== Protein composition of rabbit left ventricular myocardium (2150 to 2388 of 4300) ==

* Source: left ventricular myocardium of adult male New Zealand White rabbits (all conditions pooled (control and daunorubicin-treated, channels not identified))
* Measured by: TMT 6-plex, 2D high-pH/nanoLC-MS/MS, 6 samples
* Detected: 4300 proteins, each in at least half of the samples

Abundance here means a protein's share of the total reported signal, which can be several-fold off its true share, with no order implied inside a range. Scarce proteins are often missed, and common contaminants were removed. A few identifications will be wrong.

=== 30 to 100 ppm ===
ATP-binding cassette sub-family F member 2 (A0A5F9C9I6); Protein phosphatase 3 regulatory subunit B, alpha (A0A5F9CJ52); MIF4G domain-containing protein (A0A5F9CJM9); High mobility group nucleosome binding domain 5 (A0A5F9CRW2); AHNAK nucleoprotein (A0A5F9CTM9); Microsomal signal peptidase 25 kDa subunit (A0A5F9CV12); Sushi domain-containing protein (A0A5F9CVI4); RAB11 family interacting protein 5 (A0A5F9CWN7); MICOS complex subunit MIC10 (A0A5F9D0A2); RNA-binding protein EWS (A0A5F9D5Y7); C-type lectin domain-containing protein (A0A5F9D6A6); Ras-related protein Rab-35 (A0A5F9D6Z2); Thioredoxin domain-containing protein 14 (A0A5F9DE97); EGF-like domain-containing protein (A0A5F9DL41); Tubulin domain-containing protein (A0A5F9DLB1); YKT6 v-SNARE homolog (A0A5F9DRA0); Tight junction protein 2 (A0A5F9DV91); NADP-retinol dehydrogenase (A0A5F9DVN5); AA_TRNA_LIGASE_II_ALA domain-containing protein (AARSD1) [G1TF82]; ATP binding cassette subfamily B member 6 (Langereis blood group) (ABCB6) [G1T8R2]; ATP binding cassette subfamily F member 3 (ABCF3) [G1SM23]; Acyl-CoA synthetase long chain family member 4 (ACSL4) [A0A5F9DMA8]; Aminoacyl tRNA synthase complex-interacting multifunctional protein 2 (AIMP2) [G1T3N8]; A-kinase anchor protein 9 (AKAP9) [A0A5F9CEJ9]; Ankyrin 1 (ANK1) [G1TG85]; AP complex subunit beta (AP1B1) [G1SXB8].
AP-1 complex subunit gamma (AP1G1) [A0A5F9D954]; AP-3 complex subunit beta (AP3B1) [G1SCP0]; Rho GTPase activating protein 10 (ARHGAP10) [G1SJ27]; Rho GTPase activating protein 17 (ARHGAP17) [A0A5F9DH41]; Rac/Cdc42 guanine nucleotide exchange factor 6 (ARHGEF6) [G1SCX4]; Atlastin GTPase 2 (ATL2) [G1TB34]; Biliverdin reductase A (BLVRA) [G1SRZ6]; BCL2 interacting protein 1 (BNIP1) [G1SCG8]; BCL2 interacting protein 3 (BNIP3) [G1SHS0]; BolA family member 2 (BOLA2B) [G1STB1]; Inositol monophosphatase domain containing 1 (BPNT2) [G1SLS8]; BRO1 domain- and CAAX motif-containing protein (BROX) [G1TBI4]; Transcription factor BTF3 (BTF3L4) [G1TFI4]; Chromosome 10 open reading frame 71 (C10orf71) [G1T7K7]; Caveolin (CAV3) [G1TZQ2]; Carbonyl reductase [NADPH] 1 (CBR1) [P47844]; Coiled-coil domain containing 116 (CCDC116) [G1SHX7]; Coiled-coil domain containing 30 (CCDC30) [G1TKT9]; Coiled-coil domain-containing protein 47 (CCDC47) [G1SLI0]; Coiled-coil domain containing 90B (CCDC90B) [G1TS38]; CD44 antigen (CD44) [A0A5F9DVM4]; CD59 glycoprotein (CD59) [O77541]; Cell division cycle 5 like (CDC5L) [G1TDA7]; Cocaine esterase (CES2) [P14943]; Centrin 2 (CETN2) [G1SU11]; Craniofacial development protein 1 (CFDP1) [G1SRI1].
Charged multivesicular body protein 2A (CHMP2A) [G1TC07]; ATP-dependent Clp protease proteolytic subunit (CLPP) [G1U8K3]; COX assembly mitochondrial protein (CMC1) [G1T434]; Collagen type IV alpha 1 chain (COL4A1) [G1U9R7]; COMM domain containing 9 (COMMD9) [G1T9Y5]; Ubiquinone biosynthesis protein COQ4 homolog, mitochondrial (COQ4) [G1TB44]; Coproporphyrinogen oxidase (CPOX) [G1SJZ8]; Cytochrome P450 1A1 (CYP1A1) [P05176]; Cytochrome P450 4B1 (CYP4B1) [P15128]; DAB adaptor protein 2 (DAB2) [A0A5F9DFU4]; ATP-dependent RNA helicase DHX29 (DHX29) [G1U383]; Desmocollin 3 (DSC3) [A0A5F9DIE2]; D-aminoacyl-tRNA deacylase (DTD1) [G1T0D8]; Dynein cytoplasmic 1 intermediate chain 1 (DYNC1I1) [A0A5F9CQ57]; EH domain containing 3 (EHD3) [G1SF06]; Eukaryotic translation initiation factor 2B subunit gamma (EIF2B3) [A0A5F9DFN4]; Eukaryotic translation initiation factor 3 subunit I (EIF3I) [Q5IH81]; Eukaryotic translation initiation factor 3 subunit M (EIF3M) [G1SLW8]; ER membrane protein complex subunit 1 (EMC1) [A0A5F9CC18]; Ecotropic viral integration site 5 like (EVI5L) [A0A5F9CFY0]; Exocyst complex component 1 (EXOC1) [G1TER0]; Coagulation factor IX (F9) [P16292]; Fumarylacetoacetase (FAH) [G1SM91]; Fibrillarin (FBL) [G1SWD1]; Filamin binding LIM protein 1 (FBLIM1) [A0A5F9DJN1]; Peptidylprolyl isomerase (FKBP2) [A0A5F9D355].
FRY like transcription coactivator (FRYL) [A0A5F9DKD6]; UBC core domain-containing protein (G1SCF2); Prostaglandin I2 synthase (G1SCK7); Late endosomal/lysosomal adaptor and MAPK and MTOR activator 5 (G1SHK7); t-SNARE coiled-coil homology domain-containing protein (G1SKJ5); Dynamin-type G domain-containing protein (G1SLY1); Ras-related protein Rab-13 (G1SQP0); Transforming growth factor beta-1-induced transcript 1 protein (G1T078); ATP synthase mitochondrial F1 complex assembly factor 2 (G1T1G0); 4a-hydroxytetrahydrobiopterin dehydratase (G1T2V8); GST C-terminal domain-containing protein (G1T3M5); Pre-mRNA processing factor 40 homolog A (G1T511); Large ribosomal subunit protein mL53 (G1T980); Trafficking protein particle complex subunit 4 (G1TDB9); C-type lectin domain-containing protein (G1TDU5); NADP-dependent oxidoreductase domain-containing protein (G1TEG4); Protein dpy-30 homolog (G1TEM5); Septin-type G domain-containing protein (G1TFZ6); Ig-like domain-containing protein (G1TI63); Chitinase domain containing 1 (G1TJY2); Transferrin (G1TKE4); Transcription factor BTF3 (G1TKK2); Aquaporin-1 (G1TN20); Gamma-brain natriuretic peptide (G1TPG4); Ribonuclease P (G1TS30); Paralemmin-1 (G1TUD5).
Galectin (G1TX81); Transglut_N domain-containing protein (G1U6C9); Galactose-1-phosphate uridylyltransferase (G1U7H1); Trifunctional enzyme subunit beta, mitochondrial (G1U891); Transforming acidic coiled-coil containing protein 2 (G1U8F7); Glutamyl-tRNA(Gln) amidotransferase subunit C, mitochondrial (GATC) [G1SY25]; Glycine amidinotransferase (GATM) [A0A5F9C9R0]; GDP-mannose pyrophosphorylase A (GMPPA) [U3KNK4]; GMP reductase (GMPR2) [G1SIL8]; G protein subunit beta 2 (GNB2) [G1TLE4]; N-acetylglucosamine-6-sulfatase (GNS) [A0A5F9CKG3]; Golgi integral membrane protein 4 (GOLIM4) [A0A5F9D5L5]; General transcription factor IIIC subunit 4 (GTF3C4) [G1SVT6]; 3-hydroxy-3-methylglutaryl coenzyme A synthase (HMGCS1) [G1SJY8]; 4-hydroxy-2-oxoglutarate aldolase, mitochondrial (HOGA1) [G1STT8]; Immunoglobulin binding protein 1 (IGBP1) [G1T1C5]; Integrin beta (ITGB2) [A0A5F9CF43]; Inosine triphosphate pyrophosphatase (ITPA) [G1SL03]; Non-specific serine/threonine protein kinase (KALRN) [A0A5F9CX05]; Importin subunit alpha (KPNA1) [G1SI36]; Lipopolysaccharide-binding protein (LBP) [P17454]; Lipocalin 2 (LCN2) [G1TRW8]; Ribosomal_S10 domain-containing protein (LOC100340423) [G1SWY4]; Tubulin-folding cofactor C (LOC100352928) [G1TEU8]; Leucine rich repeat containing 40 (LRRC40) [A0A5F9CHN8]; Microtubule associated protein RP/EB family member 3 (MAPRE3) [G1T892].
MARCKS-related protein (MARCKSL1) [P35566]; Methionine--tRNA ligase (MARS2) [G1U5Z3]; Methyl-CpG-binding protein 2 (MECP2) [A0A5F9DSK5]; Mitochondrial calcium uptake 1 (MICU1) [A0A5F9CJX3]; Corrinoid adenosyltransferase (MMAB) [G1T6G1]; 55 kDa erythrocyte membrane protein (MPP1) [B7NZR4]; MAGUK p55 subfamily member 7 (MPP7) [A0A5F9CA51]; 39S ribosomal protein L16, mitochondrial (MRPL16) [G1T5B0]; Mitochondrial ribosomal protein L24 (MRPL24) [G1SFH4]; Mitochondrial ribosomal protein L44 (MRPL44) [G1T5L3]; 39S ribosomal protein L49, mitochondrial (MRPL49) [A0A5F9D2D6]; Mitochondrial ribosomal protein L58 (MRPL58) [G1SE37]; Mitochondrial ribosomal protein S30 (MRPS30) [G1SLA5]; Protein MTO1 homolog, mitochondrial (MTO1) [A0A5F9CHW1]; Myosin IB (MYO1B) [A0A5F9CU52]; N-acetylated alpha-linked acidic dipeptidase 2 (NAALAD2) [A0A5F9CK04]; Cytoplasmic protein (NCK2) [G1U3C3]; NudE neurodevelopment protein 1 (NDE1) [G1SD04]; Complex I-B14.7 (NDUFA11) [G1U3P6]; Complex I-B9 (NDUFA3) [G1U1F8]; Complex I intermediate-associated protein 30, mitochondrial (NDUFAF1) [G1SLA7]; NECAP endocytosis associated 1 (NECAP1) [G1SLI6]; NIMA related kinase 9 (NEK9) [G1SYU0]; NLR family member X1 (NLRX1) [G1TY83]; Nucleolar protein 3 (NOL3) [G1SYD5]; Nucleolar and coiled-body phosphoprotein 1 (NOLC1) [G1SDG8].
N-ribosyldihydronicotinamide:quinone reductase 2 (NQO2) [A0A5F9CEM1]; Negative regulator of ubiquitin like proteins 1 (NUB1) [A0A5F9D0X2]; UDP-N-acetylglucosamine--peptide N-acetylglucosaminyltransferase 110 kDa subunit (OGT) [P81436]; Alpha-1-acid glycoprotein (ORM1) [P25227]; Probable tRNA N6-adenosine threonylcarbamoyltransferase (OSGEP) [G1SN15]; Ig kappa chain V region K29-213 (P01696); Poly(A) binding protein nuclear 1 (PABPN1) [G1SVP9]; Prolyl-tRNA synthetase (PARS2) [G1SEL9]; Phosducin like 3 (PDCL3) [G1SFH8]; Protein-serine/threonine kinase (PDK2) [G1U1W3]; Pyridoxal dependent decarboxylase domain containing 1 (PDXDC1) [A0A5F9CGY7]; Peroxisomal trans-2-enoyl-CoA reductase (PECR) [G1SRE0]; Profilin (PFN2) [G1SQ87]; Phosphoglucomutase 2 like 1 (PGM2L1) [A0A5F9C6X4]; Phosphatidylinositol glycan anchor biosynthesis class S (PIGS) [G1T645]; Pirin (PIR) [A0A5F9D0J9]; Cytosolic phospholipase A2 (PLA2G4A) [Q9TT38]; Promyelocytic leukemia (PML) [G1SH00]; Pinin (PNN) [G1SGZ7]; Podocan (PODN) [G1SHT7]; Serine/threonine-protein phosphatase (PPP6C) [A0A5F9CVV7]; Protein phosphatase 6 regulatory subunit 1 (PPP6R1) [A0A5F9CFW7]; Palmitoyl-protein hydrolase 1 (PPT1) [G1T437]; Proline rich coiled-coil 1 (PRRC1) [G1T2Q8]; Protein tyrosine phosphatase non-receptor type 23 (PTPN23) [G1SJ43]; RAB23, member RAS oncogene family (RAB23) [A0A5F9DHH2].
RAB5A, member RAS oncogene family (RAB5A) [G1T2T9]; Rab geranylgeranyltransferase subunit beta (RABGGTB) [A0A5F9CFL0]; Retinoic acid induced 14 (RAI14) [A0A5F9DKK7]; RNA-binding protein 8A (RBM8A) [G1TX03]; Raftlin, lipid raft linker 1 (RFTN1) [G1TAE5]; Protein Ric-8A (RIC8A) [G1T7I8]; Large ribosomal subunit protein eL18 (RPL18) [G1TFE0]; Large ribosomal subunit protein eL19 (RPL19) [G1TYL6]; Large ribosomal subunit protein eL22 (RPL22) [G1TSG1]; Small ribosomal subunit protein eS28 (RPS28) [G1TIB4]; Protein S100-B (S100B) [Q6YNR6]; SAM and HD domain containing deoxynucleoside triphosphate triphosphohydrolase 1 (SAMHD1) [A0A5F9DMA0]; Secretory carrier-associated membrane protein (SCAMP1) [G1SE20]; Carboxypeptidase (SCPEP1) [G1T156]; Corticosteroid-binding globulin (SERPINA6) [P23775]; Solute carrier family 25 member 10 (SLC25A10) [G1TNZ3]; Solute carrier family 27 member 6 (SLC27A6) [G1TD34]; Glucose transporter type 4, insulin-responsive (SLC2A4) [G1T907]; Solute carrier family 9 member C1 (SLC9C1) [A0A5F9C6N4]; Mothers against decapentaplegic homolog (SMAD4) [A0A5F9CZA6]; Signal sequence receptor subunit delta (SSR4) [B7NZN9]; SCD domain-containing protein (STAG2) [A0A5F9DH30]; Signal transducer and activator of transcription (STAT5B) [G1SN60]; Serine/threonine kinase 38 like (STK38L) [G1TKH6]; Syntaxin binding protein 1 (STXBP1) [A0A5F9CDM0]; Succinyl-CoA:glutarate-CoA transferase (SUGCT) [U3KN77].
Sulfite oxidase (SUOX) [G1SEI0]; TatD DNase domain containing 1 (TATDN1) [G1TDM4]; TBC1 domain family member 15 (TBC1D15) [A0A5F9CPX2]; TBC1 domain family member 9B (TBC1D9B) [A0A5F9CXE4]; Transducin beta like 1 X-linked receptor 1 (TBL1XR1) [A0A5F9CF70]; Threonine synthase-like 2 (THNSL2) [G1TU17]; Mitochondrial import inner membrane translocase subunit TIM17 (TIMM17B) [G1TIS2]; Transmembrane 9 superfamily member (TM9SF3) [G1T3E2]; Uncharacterized protein (TNNI3K) [G1SIU1]; Translocase of outer mitochondrial membrane 5 (TOMM5) [G1SGK6]; Non-specific serine/threonine protein kinase (TP53RK) [A0A5F9C4S6]; Tripartite motif containing 63 (TRIM63) [G1T5N4]; TSC22 domain family member 4 (TSC22D4) [G1TYP2]; Tumor susceptibility 101 (TSG101) [G1T6E8]; Component 3 of promoter of RISC (TSN) [G1U7Q6]; Tubulin beta chain (TUBB6) [G1TJC3]; UFM1-activating enzyme (UBA5) [G1TA50]; Ubiquitin conjugating enzyme E2 O (UBE2O) [A0A5F9DQQ2]; Ubiquitin-conjugating enzyme E2 R2 (UBE2R2) [Q29503]; UBX domain protein 1 (UBXN1) [G1TDD2]; Mitochondrial nucleoid factor 1 (UQCC2) [A0A5F9D2U2]; Ubiquitin carboxyl-terminal hydrolase (USP2) [G1STQ2]; Ubiquitin specific peptidase 25 (USP25) [A0A5F9C2Q2]; Ubiquitin carboxyl-terminal hydrolase (USP4) [G1SPZ2]; Uncharacterized protein (VCAM1) [A0A5F9DFM7]; VPS35 endosomal protein-sorting factor-like (VPS35L) [A0A5F9DSF0].
Vacuolar protein sorting-associated protein 52 homolog (VPS52) [G1SZH8]; Vesicle trafficking 1 (VTA1) [A0A5F9CC85]; Vesicle transport through interaction with t-SNAREs 1B (VTI1B) [G1SDL9]; WW domain binding protein 11 (WBP11) [G1TD61]; Non-specific serine/threonine protein kinase (WNK1) [G1T5N9].